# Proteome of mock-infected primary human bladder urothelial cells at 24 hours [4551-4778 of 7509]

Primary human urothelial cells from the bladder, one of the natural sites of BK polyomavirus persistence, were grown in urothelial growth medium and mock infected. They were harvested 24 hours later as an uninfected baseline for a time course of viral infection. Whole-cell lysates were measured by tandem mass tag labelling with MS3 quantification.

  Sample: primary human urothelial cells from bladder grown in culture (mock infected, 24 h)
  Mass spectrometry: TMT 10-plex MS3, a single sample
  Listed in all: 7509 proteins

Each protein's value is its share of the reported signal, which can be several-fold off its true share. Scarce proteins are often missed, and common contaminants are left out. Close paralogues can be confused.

gene	accession	protein_name	share (ppm)
NAA30	Q147X3	N-alpha-acetyltransferase 30	47
BAG1	Q99933	BAG family molecular chaperone regulator 1	47
SH3BP2	P78314	SH3 domain-binding protein 2	47
MKNK1	Q9BUB5	MAP kinase-interacting serine/threonine-protein kinase 1	46
GNAI1	P63096	Guanine nucleotide-binding protein G(i) subunit alpha-1	46
EXOSC5	Q9NQT4	Exosome complex component RRP46	46
SDE2	Q6IQ49	Splicing regulator SDE2	46
AKT1	P31749	RAC-alpha serine/threonine-protein kinase	46
C2orf49	Q9BVC5	Ashwin	46
STARD10	Q9Y365	START domain-containing protein 10	46
SMARCB1	G5E975	SWI/SNF-related matrix-associated actin-dependent regulator of chromatin subfamily B member 1	46
SNX21	Q969T3	Sorting nexin-21	46
CISD2	Q8N5K1	CDGSH iron-sulfur domain-containing protein 2	46
MAIP1	Q8WWC4	m-AAA protease-interacting protein 1, mitochondrial	46
SYNJ2	O15056	Synaptojanin-2	46
LONP2	Q86WA8	Lon protease homolog 2, peroxisomal	46
EML3	B7WPE2	Echinoderm microtubule-associated protein-like 3	46
BACC1	Q8IXM2	BPTF-associated chromatin complex component 1	46
NXT2	Q9NPJ8	NTF2-related export protein 2	46
MTX2	O75431	Metaxin-2	46
TRDMT1	O14717	tRNA (cytosine(38)-C(5))-methyltransferase	46
NDUFAF7	Q7L592	Protein arginine methyltransferase NDUFAF7, mitochondrial	46
MED10	Q9BTT4	Mediator of RNA polymerase II transcription subunit 10	46
CASZ1	Q86V15	Zinc finger protein castor homolog 1	46
SRGAP3	O43295	SLIT-ROBO Rho GTPase-activating protein 3	46
PIGK	Q92643	GPI-anchor transamidase	46
CDK9	P50750	Cyclin-dependent kinase 9	46
MTMR14	Q8NCE2	Phosphatidylinositol-3,5-bisphosphate 3-phosphatase MTMR14	46
EPS8	Q12929	Epidermal growth factor receptor kinase substrate 8	46
HEXD	Q8WVB3	Hexosaminidase D	46
NEBL	O76041	Nebulette	46
SDCBP	G5EA09	Syntenin-1	46
FAM136A	E7EQY1	Protein FAM136A	46
NSD1	Q96L73	Histone-lysine N-methyltransferase, H3 lysine-36 specific	46
ELOB	Q15370	Elongin-B	46
LPGAT1	Q92604	Acyl-CoA:lysophosphatidylglycerol acyltransferase 1	46
DYNLT2B	Q8WW35	Dynein light chain Tctex-type protein 2B	46
POLR3F	Q9H1D9	DNA-directed RNA polymerase III subunit RPC6	46
TIMM9	Q9Y5J7	Mitochondrial import inner membrane translocase subunit Tim9	46
SLC7A1	P30825	High affinity cationic amino acid transporter 1	46
FAM111A	Q96PZ2	Serine protease FAM111A	46
USF2	Q15853	Upstream stimulatory factor 2	46
PRKCE	Q02156	Protein kinase C epsilon type	46
RSRC2	Q7L4I2	Arginine/serine-rich coiled-coil protein 2	46
PEX5	B4E0T2	Peroxisomal targeting signal 1 receptor	46
PTRH1	Q86Y79	Peptidyl-tRNA hydrolase	46
CIR1	Q86X95	Corepressor interacting with RBPJ 1	46
COX5A	P20674	Cytochrome c oxidase subunit 5A, mitochondrial	46
RRP9	O43818	U3 small nucleolar RNA-interacting protein 2	46
KCTD15	Q96SI1	BTB/POZ domain-containing protein KCTD15	46
TMEM11	P17152	Transmembrane protein 11, mitochondrial	46
CLCC1	Q96S66	Chloride channel CLIC-like protein 1	46
PARVB	Q9HBI1	Beta-parvin	46
STK25	O00506	Serine/threonine-protein kinase 25	46
ING2	Q9H160	Inhibitor of growth protein 2	46
BRAP	Q7Z569	BRCA1-associated protein	46
FAS	P25445	Tumor necrosis factor receptor superfamily member 6	46
LNPK	Q9C0E8	Endoplasmic reticulum junction formation protein lunapark	46
PRC1	O43663	Protein regulator of cytokinesis 1	45
PPT1	P50897	Palmitoyl-protein thioesterase 1	45
PPP1R2	P41236	Protein phosphatase inhibitor 2	45
NDE1	Q9NXR1	Nuclear distribution protein nudE homolog 1	45
HSD17B7	P56937	3-keto-steroid reductase/17-beta-hydroxysteroid dehydrogenase 7	45
STARD13	Q9Y3M8	StAR-related lipid transfer protein 13	45
TGFBR2	P37173	TGF-beta receptor type-2	45
SNX15	Q9NRS6	Sorting nexin-15	45
TAF1	P21675	Transcription initiation factor TFIID subunit 1	45
ZGPAT	Q8N5A5	Zinc finger CCCH-type with G patch domain-containing protein	45
AMD1	P17707	S-adenosylmethionine decarboxylase proenzyme	45
EXOSC6	Q5RKV6	Exosome complex component MTR3	45
QRSL1	Q9H0R6	Glutamyl-tRNA(Gln) amidotransferase subunit A, mitochondrial	45
GLA	P06280	Alpha-galactosidase A	45
SLC25A20	O43772	Mitochondrial carnitine/acylcarnitine carrier protein	45
ANKIB1	Q9P2G1	Ankyrin repeat and IBR domain-containing protein 1	45
TAB2	Q9NYJ8	TGF-beta-activated kinase 1 and MAP3K7-binding protein 2	45
ARK2N	Q96B23	Protein ARK2N	45
HERPUD2	Q9BSE4	Homocysteine-responsive endoplasmic reticulum-resident ubiquitin-like domain member 2 protein	45
TTPAL	Q9BTX7	Alpha-tocopherol transfer protein-like	45
DDX60L	Q5H9U9	Probable ATP-dependent RNA helicase DDX60-like	45
LYRM7	Q5U5X0	Complex III assembly factor LYRM7	45
TDRP	Q86YL5	Testis development-related protein	45
GSTT2	P0CG29	Glutathione S-transferase theta-2	45
GXYLT1	Q4G148	Glucoside xylosyltransferase 1	45
PIK3CA	P42336	Phosphatidylinositol 4,5-bisphosphate 3-kinase catalytic subunit alpha isoform	45
SNF8	Q96H20	Vacuolar-sorting protein SNF8	45
EIF1	K7EM18	Eukaryotic translation initiation factor 1	45
C1GALT1	Q9NS00	Glycoprotein-N-acetylgalactosamine 3-beta-galactosyltransferase 1	45
GALK1	P51570	Galactokinase	45
MZT2B	B8ZZ87	Mitotic-spindle organizing protein 2B	45
ZFYVE1	G3V5N8	Zinc finger FYVE domain-containing protein 1	45
POLE3	Q9NRF9	DNA polymerase epsilon subunit 3	45
MME	P08473	Neprilysin	45
MTURN	Q8N3F0	Maturin	45
SUFU	Q9UMX1	Suppressor of fused homolog	45
RPL35	P42766	Large ribosomal subunit protein uL29	45
FHIP2B	Q86V87	FHF complex subunit HOOK-interacting protein 2B	45
DDX51	Q8N8A6	ATP-dependent RNA helicase DDX51	45
TIMELESS	Q9UNS1	Protein timeless homolog	45
MTHFS	P49914	5-formyltetrahydrofolate cyclo-ligase	45
EPHX2	P34913	Bifunctional epoxide hydrolase 2	45
SOS1	Q07889	Son of sevenless homolog 1	45
COPS7A	Q9UBW8	COP9 signalosome complex subunit 7a	45
NTPCR	Q5TDF0	Cancer-related nucleoside-triphosphatase	45
PI4K2B	Q8TCG2	Phosphatidylinositol 4-kinase type 2-beta	45
TPP1	O14773	Tripeptidyl-peptidase 1	45
BSDC1	Q9NW68	BSD domain-containing protein 1	45
MAPK8	P45983	Mitogen-activated protein kinase 8	44
SDC1	P18827	Syndecan-1	44
RASAL1	O95294	RasGAP-activating-like protein 1	44
SHARPIN	Q9H0F6	Sharpin	44
NT5DC2	Q9H857	5'-nucleotidase domain-containing protein 2	44
PLA2G4B	P0C869	Cytosolic phospholipase A2 beta	44
RMND1	Q9NWS8	Required for meiotic nuclear division protein 1 homolog	44
SLC15A4	Q8N697	Solute carrier family 15 member 4	44
EXTL3	O43909	Exostosin-like 3	44
PDPR	Q8NCN5	Pyruvate dehydrogenase phosphatase regulatory subunit, mitochondrial	44
BTBD1	Q9H0C5	BTB/POZ domain-containing protein 1	44
FBXL6	Q8N531	F-box/LRR-repeat protein 6	44
SLC30A9	Q6PML9	Proton-coupled zinc antiporter SLC30A9, mitochondrial	44
FZD6	O60353	Frizzled-6	44
OMA1	Q96E52	Metalloendopeptidase OMA1, mitochondrial	44
TONSL	Q96HA7	Tonsoku-like protein	44
VSNL1	P62760	Visinin-like protein 1	44
MED25	Q71SY5	Mediator of RNA polymerase II transcription subunit 25	44
GPX2	P18283	Glutathione peroxidase 2	44
PRKCA	P17252	Protein kinase C alpha type	44
SORL1	Q92673	Sortilin-related receptor	44
DLG3	Q92796	Disks large homolog 3	44
UPF3A	Q9H1J1	Regulator of nonsense transcripts 3A	44
GPX8	Q8TED1	Probable glutathione peroxidase 8	44
MAN1B1	H0YG20	Endoplasmic reticulum mannosyl-oligosaccharide 1,2-alpha-mannosidase	44
SNX13	Q9Y5W8	Sorting nexin-13	44
LZTR1	Q8N653	Leucine-zipper-like transcriptional regulator 1	44
SIL1	D6REA1	Nucleotide exchange factor SIL1	44
RAP2C	Q9Y3L5	Ras-related protein Rap-2c	44
TYW3	Q6IPR3	tRNA wybutosine-synthesizing protein 3 homolog	44
PDE4DIP	Q5VU43	Myomegalin	44
PJA2	O43164	E3 ubiquitin-protein ligase Praja-2	44
ARAP2	Q8WZ64	Arf-GAP with Rho-GAP domain, ANK repeat and PH domain-containing protein 2	44
RIOK1	Q9BRS2	Serine/threonine-protein kinase RIO1	44
SELENOH	Q8IZQ5	Selenoprotein H	44
FAM76B	Q5HYJ3	Protein FAM76B	44
TERF2	Q15554	Telomeric repeat-binding factor 2	44
CARD11	Q9BXL7	Caspase recruitment domain-containing protein 11	44
BCKDHB	P21953	2-oxoisovalerate dehydrogenase subunit beta, mitochondrial	44
CXXC1	Q9P0U4	CXXC-type zinc finger protein 1	44
RAB35	Q15286	Ras-related protein Rab-35	44
NCOA2	Q15596	Nuclear receptor coactivator 2	44
EXOSC1	Q9Y3B2	Exosome complex component CSL4	44
RBMX2	Q9Y388	RNA-binding motif protein, X-linked 2	44
NEK1	Q96PY6	Serine/threonine-protein kinase Nek1	44
SHCBP1	Q8NEM2	SHC SH2 domain-binding protein 1	44
TK1	P04183	Thymidine kinase, cytosolic	44
TMA7	Q9Y2S6	Translation machinery-associated protein 7	44
SSU72	Q9NP77	RNA polymerase II subunit A C-terminal domain phosphatase SSU72	44
CSTF1	Q05048	Cleavage stimulation factor subunit 1	44
HDDC3	Q8N4P3	Guanosine-3',5'-bis(diphosphate) 3'-pyrophosphohydrolase MESH1	44
HSDL1	Q3SXM5	Inactive hydroxysteroid dehydrogenase-like protein 1	44
LCMT1	Q9UIC8	Leucine carboxyl methyltransferase 1	44
RPP40	O75818	Ribonuclease P protein subunit p40	44
NMRAL1	Q9HBL8	NmrA-like family domain-containing protein 1	44
LIMD1	Q9UGP4	LIM domain-containing protein 1	44
MAGI3	Q5TCQ9	Membrane-associated guanylate kinase, WW and PDZ domain-containing protein 3	44
TOM1L1	O75674	TOM1-like protein 1	44
MRPL16	Q9NX20	Large ribosomal subunit protein uL16m	44
HMGCS2	P54868	Hydroxymethylglutaryl-CoA synthase, mitochondrial	43
TUBGCP4	Q9UGJ1	Gamma-tubulin complex component 4	43
RCC1L	Q96I51	RCC1-like G exchanging factor-like protein	43
UBA7	P41226	Ubiquitin-like modifier-activating enzyme 7	43
CDC42EP4	Q9H3Q1	Cdc42 effector protein 4	43
SMYD3	Q9H7B4	Histone-lysine N-methyltransferase SMYD3	43
CHEK1	O14757	Serine/threonine-protein kinase Chk1	43
DNAJC1	Q96KC8	DnaJ homolog subfamily C member 1	43
DHX35	Q9H5Z1	Probable ATP-dependent RNA helicase DHX35	43
SMYD5	Q6GMV2	Protein-lysine N-trimethyltransferase SMYD5	43
SLIRP	Q9GZT3	SRA stem-loop-interacting RNA-binding protein, mitochondrial	43
AFAP1L1	Q8TED9	Actin filament-associated protein 1-like 1	43
POLDIP2	Q9Y2S7	Polymerase delta-interacting protein 2	43
USP36	Q9P275	Ubiquitin carboxyl-terminal hydrolase 36	43
TMEM230	Q96A57	Transmembrane protein 230	43
TRPT1	Q86TN4	tRNA 2'-phosphotransferase 1	43
CHMP3	Q9Y3E7	Charged multivesicular body protein 3	43
STX6	O43752	Syntaxin-6	43
FKBPL	Q9UIM3	FK506-binding protein-like	43
PTPRE	P23469	Receptor-type tyrosine-protein phosphatase epsilon	43
NAGA	P17050	Alpha-N-acetylgalactosaminidase	43
GDPD3	Q7L5L3	Lysophospholipase D GDPD3	43
HSPBP1	Q9NZL4	Hsp70-binding protein 1	43
MARS2	Q96GW9	Methionine--tRNA ligase, mitochondrial	43
SRC	P12931	Proto-oncogene tyrosine-protein kinase Src	43
ISOC2	Q96AB3	Isochorismatase domain-containing protein 2	43
ZNF830	Q96NB3	Zinc finger protein 830	43
STK11	Q15831	Serine/threonine-protein kinase STK11	43
TCEAL1	Q15170	Transcription elongation factor A protein-like 1	43
C9orf78	Q9NZ63	Splicing factor C9orf78	43
FAHD2A	Q96GK7	Oxaloacetate tautomerase FAHD2A, mitochondrial	43
ECT2	Q9H8V3	Protein ECT2	43
NSMCE1	Q8WV22	Non-structural maintenance of chromosomes element 1 homolog	43
NOL7	Q9UMY1	U3 small nucleolar RNA-associated protein NOL7	43
LRRC20	Q8TCA0	Leucine-rich repeat-containing protein 20	43
GON4L	Q3T8J9	GON-4-like protein	43
CPPED1	Q9BRF8	Serine/threonine-protein phosphatase CPPED1	43
FAU	E9PR30	Ubiquitin-like protein FUBI	43
OXSM	Q9NWU1	3-oxoacyl-[acyl-carrier-protein] synthase, mitochondrial	43
CNOT11	Q9UKZ1	CCR4-NOT transcription complex subunit 11	43
MKNK2	Q9HBH9	MAP kinase-interacting serine/threonine-protein kinase 2	43
TELO2	Q9Y4R8	Telomere length regulation protein TEL2 homolog	43
ZFP36L2	P47974	mRNA decay activator protein ZFP36L2	43
ZNF148	Q9UQR1	Zinc finger protein 148	43
AAGAB	Q6PD74	Alpha- and gamma-adaptin-binding protein p34	43
UBAC1	Q9BSL1	Ubiquitin-associated domain-containing protein 1	43
PIGT	Q969N2	GPI-anchor transamidase component PIGT	43
CEP290	J3KNF5	Centrosomal protein of 290 kDa	43
DHRS7B	Q6IAN0	Dehydrogenase/reductase SDR family member 7B	43
RPS19BP1	Q86WX3	Active regulator of SIRT1	43
BRD3	Q15059	Bromodomain-containing protein 3	43
OCLN	Q16625	Occludin	43
POU2F1	P14859	POU domain, class 2, transcription factor 1	43
ETS1	P14921	Protein C-ets-1	43
IVNS1ABP	Q9Y6Y0	Influenza virus NS1A-binding protein	43
FBH1	Q8NFZ0	F-box DNA helicase 1	43
RAB4B	P61018	Ras-related protein Rab-4B	43
DTWD2	Q8NBA8	tRNA-uridine aminocarboxypropyltransferase 2	43
PDK3	Q15120	[Pyruvate dehydrogenase (acetyl-transferring)] kinase isozyme 3, mitochondrial	43
CRBN	Q96SW2	Protein cereblon	42
RNASEH2A	O75792	Ribonuclease H2 subunit A	42
HDAC3	O15379	Histone deacetylase 3	42
ZNF277	Q9NRM2	Zinc finger protein 277	42